# Exocyst complex component 2 (EXOC2) in Gallus gallus

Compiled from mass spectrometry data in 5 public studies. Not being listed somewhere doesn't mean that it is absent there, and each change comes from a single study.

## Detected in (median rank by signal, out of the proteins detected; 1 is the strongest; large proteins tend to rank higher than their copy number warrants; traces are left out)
- bursa of Fabricius (Gallus gallus with Reticuloendotheliosis virus): rank 1900 of 5600 (1 study)
- brain: rank 2200 of 6300 (1 study)
- DT40 cells: rank 2300 of 5100 (2 studies, 2100 to 2500)
- chondrogenic micromass culture: rank 4000 of 5900 (1 study)